fucI (L-fucose isomerase) in Escherichia coli [P69922]

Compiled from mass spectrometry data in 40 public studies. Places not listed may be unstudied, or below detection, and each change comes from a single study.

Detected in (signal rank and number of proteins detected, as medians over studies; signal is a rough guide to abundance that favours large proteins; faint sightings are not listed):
* biofilm (Proteus mirabilis with Escherichia coli with Enterococcus faecalis)  no. 130 of 5700 (1 study)
* cultured cells (Escherichia coli with Piromyces finnis)  no. 540 of 1600 (1 study)
* cultured cells (Escherichia coli with Escherichia virus T7)  no. 960 of 2700 (1 study)
* cultured cells  no. 890 of 1900 (32 studies, middle half 690 to 1100)
* biofilm  no. 970 of 1800 (1 study)
* cultured cells (Escherichia coli with Escherichia phage hildybeyeler)  no. 1100 of 2400 (1 study)
* biofilm (Proteus mirabilis with Escherichia coli)  no. 1800 of 5300 (1 study)

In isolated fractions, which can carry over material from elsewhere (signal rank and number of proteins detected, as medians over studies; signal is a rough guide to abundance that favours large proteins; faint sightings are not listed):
* cultured cells, soluble high molecular weight fraction  no. 430 of 1800 (1 study)

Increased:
* rpoB H526Y mutant vs wild type, in Escherichia coli MG1655 cultures grown to mid-log phase: 3.2x (n=3)
* evolved K4Me1 vs K4e parental strain, during mevalonate production, in engineered formatotrophic Escherichia coli K4 strains carrying the mevalonate pathway plasmid: 1.8x (n=4)
* evolved K4Me2 vs K4e parental strain, during mevalonate production, in engineered formatotrophic Escherichia coli K4 strains carrying the mevalonate pathway plasmid: 3.7x (n=4)
* K4M* strain vs K4e parental strain, in engineered formatotrophic Escherichia coli K4 strains: 2.3x (n=3)
* evolved K4Me1 vs K4e parental strain, in engineered formatotrophic Escherichia coli K4 strains: 3.2x (n=3)
* evolved K4Me2 vs K4e parental strain, in engineered formatotrophic Escherichia coli K4 strains: 4x (n=3)
* Resc4 expression vs natural metC expression, in soluble fraction of E. coli delta metC cells grown in minimal medium to stationary phase: 1.6x (n=3)

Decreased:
* 90 min outgrowth vs stationary phase (0 min), in Escherichia coli K-12 cells growing in LB: quantified only in 0 min (n=2)
* nitroxoline-resistant mutant M1 vs wild type, in Escherichia coli ATCC 25922 grown to early stationary phase in Mueller-Hinton broth: 2.5x (n=4)
* nitroxoline-resistant mutant M10 vs wild type, in Escherichia coli ATCC 25922 grown to early stationary phase in Mueller-Hinton broth: 6.6x (n=4)
* corramycin (0.125x MIC) vs DMSO, in Escherichia coli ATCC 25922 cells grown in LB to early stationary phase: 1.7x (n=4)